# Candida albicans TPD3 – Protein phosphatase 2A structural subunit

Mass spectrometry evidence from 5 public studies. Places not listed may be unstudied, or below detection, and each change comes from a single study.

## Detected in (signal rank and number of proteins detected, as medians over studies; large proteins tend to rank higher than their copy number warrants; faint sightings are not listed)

- cultured cells  no. 570 of 3600 (3 studies, 400 to 580)
- bone marrow-derived macrophages (Mus musculus with Candida albicans)  no. 2000 of 9300 (1 study)

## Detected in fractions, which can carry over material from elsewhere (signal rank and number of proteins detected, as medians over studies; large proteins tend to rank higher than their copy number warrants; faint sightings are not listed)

- cultured cells, mitochondria  no. 350 of 2000 (1 study)